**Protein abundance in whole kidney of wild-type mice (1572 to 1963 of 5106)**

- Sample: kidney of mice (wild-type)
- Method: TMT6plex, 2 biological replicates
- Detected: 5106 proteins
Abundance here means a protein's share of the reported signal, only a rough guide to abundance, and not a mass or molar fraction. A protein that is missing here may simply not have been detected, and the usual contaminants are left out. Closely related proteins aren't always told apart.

Rank	Symbol	Abundance (ppm)	Seen in
1572	Ccdc93	110	2/2
1573	Cbx3	110	2/2
1574	Dnaja2	110	2/2
1575	Wbp2	110	2/2
1576	Ptges3	110	2/2
1577	Slc26a1	110	2/2
1578	Lamb1	110	2/2
1579	Crip1	110	2/2
1580	Cisd2	110	2/2
1581	Gys1	110	2/2
1582	Csrp2	110	1/2
1583	Cox15	110	2/2
1584	Fbxo22	110	2/2
1585	Eif5b	110	2/2
1586	Lgals3	110	2/2
1587	Csnk1a1	110	2/2
1588	Crym	110	2/2
1589	Tbrg4	110	2/2
1590	Mri1	110	2/2
1591	G3bp1	110	2/2
1592	Dhtkd1	110	2/2
1593	Des	110	2/2
1594	Sec23ip	110	2/2
1595	Ugt1a9	110	2/2
1596	Tra2b	110	2/2
1597	Mtx2	110	2/2
1598	Mrpl1	110	2/2
1599	Urod	110	2/2
1600	Golga2	110	2/2
1601	Prom1	110	2/2
1602	Bsnd	110	2/2
1603	Dnajc11	110	2/2
1604	Mrpl2	110	2/2
1605	Mrps9	110	2/2
1606	Calml4	110	2/2
1607	Mfn1	110	2/2
1608	Iscu	110	2/2
1609	Aldh16a1	110	2/2
1610	Cul5	110	2/2
1611	Mrpl13	110	2/2
1612	Slc6a19	110	2/2
1613	Chp1	110	2/2
1614	Psmb6	110	2/2
1615	Pabpn1	110	2/2
1616	M6pr	110	2/2
1617	Ahsg	110	2/2
1618	Rdh13	110	2/2
1619	Trim25	110	2/2
1620	Strn3	110	2/2
1621	Ecsit	110	2/2
1622	Ythdf3	110	2/2
1623	Cul2	110	2/2
1624	Dmxl1	110	2/2
1625	Snf8	110	2/2
1626	Bag1	110	2/2
1627	Magt1	110	2/2
1628	Mindy1	110	2/2
1629	Aoc3	110	2/2
1630	Adam10	110	2/2
1631	Trnt1	110	2/2
1632	Snx27	110	2/2
1633	Rab35	110	2/2
1634	Xrn2	110	2/2
1635	Acot1	110	2/2
1636	Rab1b	110	2/2
1637	Pgrmc2	110	2/2
1638	Hdhd3	110	2/2
1639	Fxn	110	2/2
1640	Myo1b	110	2/2
1641	Eif3f	110	2/2
1642	Kl	110	2/2
1643	Txn2	110	2/2
1644	Pef1	110	2/2
1645	Acot8	110	2/2
1646	Dag1	110	2/2
1647	Ivns1abp	110	2/2
1648	Gusb	110	2/2
1649	Rplp1	110	2/2
1650	Washc4	110	2/2
1651	Fcho2	100	2/2
1652	S100a1	100	2/2
1653	Sec22b	100	2/2
1654	Sdhc	100	2/2
1655	Fhl2	100	2/2
1656	Gps1	100	2/2
1657	Ppox	100	2/2
1658	Akr1e2	100	2/2
1659	H1-5	100	2/2
1660	Xdh	100	2/2
1661	Lamp1	100	2/2
1662	Chil3	100	2/2
1663	Adprh	100	2/2
1664	Nudt5	100	2/2
1665	Mcur1	100	2/2
1666	Timm50	100	2/2
1667	Tmem11	100	2/2
1668	Gspt1	100	2/2
1669	Ces1f	100	2/2
1670	Nt5c2	100	2/2
1671	Mat2b	100	2/2
1672	Sccpdh	100	2/2
1673	Naprt	100	2/2
1674	Coq6	100	2/2
1675	Birc6	100	2/2
1676	S100a13	100	2/2
1677	Pygm	100	2/2
1678	H1-4	100	2/2
1679	Cgnl1	100	2/2
1680	H2az1	100	2/2
1681	Tsg101	100	2/2
1682	Nploc4	100	2/2
1683	Prkar1a	100	2/2
1684	Stoml2	100	2/2
1685	Oxnad1	100	2/2
1686	Rabggta	100	2/2
1687	Rps20	100	2/2
1688	Ddx21	100	2/2
1689	Slc43a2	100	2/2
1690	Drg2	100	2/2
1691	Usp14	100	2/2
1692	Mrpl38	100	2/2
1693	Slc25a51	100	2/2
1694	Mapk3	100	2/2
1695	Mtco1	100	2/2
1696	Nop56	100	2/2
1697	Cyp2s1	100	2/2
1698	Rras2	100	2/2
1699	Rab3ip	100	2/2
1700	Atpaf1	100	2/2
1701	Slc44a2	100	2/2
1702	Ccs	100	2/2
1703	Hnrnpul1	100	2/2
1704	Fis1	100	2/2
1705	Gnb1	100	2/2
1706	Ergic1	100	2/2
1707	Adprs	100	2/2
1708	Cspg4	100	2/2
1709	Mrpl47	100	2/2
1710	Naca	100	2/2
1711	Hook3	100	2/2
1712	Slc67a1	100	2/2
1713	Slc6a18	99	2/2
1714	Rdh14	99	2/2
1715	Dnajc9	99	2/2
1716	Cyfip1	99	2/2
1717	Sh3gl1	99	2/2
1718	Iba57	99	2/2
1719	Pcbp2	98	2/2
1720	Aldh1b1	98	2/2
1721	Pea15	98	2/2
1722	Ufm1	98	2/2
1723	Nans	98	2/2
1724	Rab11b	98	2/2
1725	Golga4	98	2/2
1726	Glrx5	97	2/2
1727	Aak1	97	2/2
1728	Usp24	97	2/2
1729	Rbpms	97	2/2
1730	Arl3	97	2/2
1731	Pycr2	97	2/2
1732	Glb1l	96	2/2
1733	Oxa1l	96	2/2
1734	Smarca5	96	2/2
1735	Rhog	96	2/2
1736	Slc5a9	96	2/2
1737	Pycr3	96	2/2
1738	Lypla2	96	2/2
1739	Septin4	96	2/2
1740	Sfxn5	96	2/2
1741	Snrpd3	96	2/2
1742	Mrpl27	96	2/2
1743	Palm	95	2/2
1744	Slc2a2	95	2/2
1745	Sfxn3	95	2/2
1746	Tor1aip1	95	2/2
1747	Rmnd1	95	2/2
1748	Wdr11	95	2/2
1749	Timm8b	95	2/2
1750	Mtor	95	2/2
1751	Acot4	95	2/2
1752	Apoa4	95	2/2
1753	Pdk3	94	2/2
1754	Eml4	94	2/2
1755	Ptk7	94	2/2
1756	Flot2	94	2/2
1757	Hars2	94	2/2
1758	Kynu	93	2/2
1759	Raly	93	2/2
1760	Stx7	93	2/2
1761	Opa3	93	2/2
1762	Scrn3	93	2/2
1763	Lzic	93	2/2
1764	Sort1	93	2/2
1765	Sptlc2	93	2/2
1766	Dysf	93	2/2
1767	Gmds	92	2/2
1768	Fars2	92	2/2
1769	Apoe	92	2/2
1770	Cyp4b1	92	2/2
1771	Gna11	92	2/2
1772	Vps26b	92	2/2
1773	Slc47a1	92	2/2
1774	Tubb2a	92	2/2
1775	Dcun1d1	92	2/2
1776	Eif3k	92	2/2
1777	Galt	91	2/2
1778	G6pc1	91	2/2
1779	Enoph1	91	2/2
1780	Klk1	91	2/2
1781	Heatr5b	91	2/2
1782	Gnai3	91	2/2
1783	Ube2i	91	2/2
1784	Pdxdc1	91	2/2
1785	Ndufb1	91	2/2
1786	Mrpl17	90	2/2
1787	Rap1a	90	2/2
1788	Selenoo	90	2/2
1789	H2-D1	90	2/2
1790	Dync1i2	90	2/2
1791	Akap12	90	2/2
1792	Arhgap5	89	2/2
1793	Aspscr1	89	2/2
1794	Dkc1	89	2/2
1795	Nfu1	89	2/2
1796	Hmbs	89	2/2
1797	Fkbp8	89	2/2
1798	Slc25a42	89	2/2
1799	Mrpl53	89	2/2
1800	Umps	89	2/2
1801	Setd3	88	2/2
1802	Rhoa	88	2/2
1803	Cpsf6	88	2/2
1804	Shpk	88	2/2
1805	Arg2	88	2/2
1806	Ctsz	88	2/2
1807	Gls	88	2/2
1808	Btf3l4	88	2/2
1809	Sec63	88	2/2
1810	Oxsm	88	2/2
1811	Slc22a13	88	2/2
1812	Psmd9	88	2/2
1813	Acbd5	88	2/2
1814	Cacybp	88	2/2
1815	Mrps2	87	2/2
1816	Slc25a16	87	2/2
1817	Naa50	87	2/2
1818	Ccar2	87	2/2
1819	Ptpn6	87	2/2
1820	Sco1	87	2/2
1821	Slc33a1	87	2/2
1822	Casp3	87	2/2
1823	Ptprd	87	2/2
1824	Arl2	86	2/2
1825	Mcee	86	2/2
1826	Myo7a	86	2/2
1827	Serpinf1	86	2/2
1828	Nmnat3	86	2/2
1829	Gorasp2	86	2/2
1830	Pds5b	86	2/2
1831	Vps25	86	2/2
1832	Mrps5	86	2/2
1833	Mia3	86	2/2
1834	Ap1m2	86	2/2
1835	Yars2	86	2/2
1836	Adrm1	86	2/2
1837	Abcb7	86	2/2
1838	Ppp1r21	85	2/2
1839	Itga3	85	2/2
1840	Eif1	85	2/2
1841	Ero1a	85	2/2
1842	Snrnp40	85	2/2
1843	Ap2s1	85	2/2
1844	Ubtf	85	2/2
1845	Sypl1	85	2/2
1846	Dera	85	2/2
1847	Snrpe	85	2/2
1848	Pdpr	85	2/2
1849	Ttll12	85	2/2
1850	Pcbd2	85	2/2
1851	Slc5a11	85	2/2
1852	Idi1	85	2/2
1853	Bub3	85	2/2
1854	Pafah1b3	85	2/2
1855	G3bp2	85	2/2
1856	Rps23	85	2/2
1857	Eef1e1	84	2/2
1858	Dis3l2	84	2/2
1859	Smpdl3a	84	2/2
1860	Glyctk	84	2/2
1861	Nedd8	84	2/2
1862	Ca4	84	2/2
1863	Mrps15	84	2/2
1864	Map7	84	2/2
1865	Isg15	84	2/2
1866	Ppp1ca	84	2/2
1867	Arf4	84	2/2
1868	Sec62	84	2/2
1869	Stard10	84	2/2
1870	Sgk2	84	2/2
1871	Lims1	84	2/2
1872	Cdc5l	84	2/2
1873	Msi2	83	2/2
1874	Inpp5f	83	2/2
1875	Cnn3	83	2/2
1876	Rp2	83	2/2
1877	Fkbp2	83	2/2
1878	Gyg1	83	2/2
1879	Eif4h	83	2/2
1880	Slk	83	2/2
1881	Cdk11b	82	2/2
1882	Gvin1	82	2/2
1883	Tmem135	82	2/2
1884	Ube2v2	82	2/2
1885	Lonp2	82	2/2
1886	Nup98	82	2/2
1887	Tmem43	82	2/2
1888	Tpk1	82	2/2
1889	Vapa	81	2/2
1890	Cops3	81	2/2
1891	Vps28	81	2/2
1892	Mtnd1	81	2/2
1893	Gapvd1	80	2/2
1894	Sf1	80	2/2
1895	Hdhd5	80	2/2
1896	Itpr2	80	2/2
1897	Ipo4	80	2/2
1898	Ddi2	80	2/2
1899	Hm13	80	2/2
1900	Casp6	80	2/2
1901	Guf1	80	2/2
1902	Abhd6	80	2/2
1903	Ppm1h	80	2/2
1904	Timm8a1	80	2/2
1905	Eif2b4	79	2/2
1906	Copz1	79	2/2
1907	Them4	79	2/2
1908	Sec11a	79	2/2
1909	Clpb	79	2/2
1910	Fubp1	79	2/2
1911	Epb41l2	79	2/2
1912	Slc25a31	79	2/2
1913	Lnpep	79	2/2
1914	Kif21a	79	2/2
1915	Nck1	78	2/2
1916	Snx18	78	2/2
1917	Ipo9	78	2/2
1918	Bola2	78	2/2
1919	Eps15	78	2/2
1920	H2-T3	78	2/2
1921	Mtnd5	78	2/2
1922	Emc2	78	2/2
1923	Rbbp7	78	2/2
1924	Slc22a6	78	2/2
1925	Snrpd1	78	2/2
1926	Cmas	78	2/2
1927	Srrm1	78	2/2
1928	Pkp4	78	2/2
1929	Mtfr1l	77	2/2
1930	Gnaq	77	2/2
1931	Abcb10	77	2/2
1932	Hint3	77	2/2
1933	Ctsf	77	2/2
1934	Plin3	77	2/2
1935	Lsm4	77	2/2
1936	Arhgap24	77	2/2
1937	Erlin1	77	2/2
1938	Vps35l	77	2/2
1939	Ddx17	77	2/2
1940	Lancl1	77	2/2
1941	Yme1l1	77	2/2
1942	Prpsap2	77	2/2
1943	Fgb	77	2/2
1944	Hexa	77	2/2
1945	Lancl2	77	2/2
1946	Mcat	77	2/2
1947	Mesd	77	2/2
1948	Sfn	77	2/2
1949	Hspa12b	76	2/2
1950	Uck1	76	2/2
1951	Rbbp4	76	2/2
1952	Wasf2	76	2/2
1953	Icam1	76	2/2
1954	Pomgnt1	76	2/2
1955	Vps4b	76	2/2
1956	Rbm8a	76	2/2
1957	Rtn4	76	2/2
1958	Cops7a	76	2/2
1959	Erbin	76	2/2
1960	Osbpl1a	76	2/2
1961	Mthfs	76	2/2
1962	Mrpl3	76	2/2
1963	Igf1r	76	2/2